# 1,2-Dimethylimidazole

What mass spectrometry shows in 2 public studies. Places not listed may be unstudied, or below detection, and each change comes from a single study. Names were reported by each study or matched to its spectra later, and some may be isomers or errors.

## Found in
- A549 cells (Homo sapiens) | 1 study
- A549 cells (Homo sapiens with Rickettsia parkeri) | 1 study

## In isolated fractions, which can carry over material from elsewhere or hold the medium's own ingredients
- cultured cells, culture medium (Eggerthella lenta) | 1 study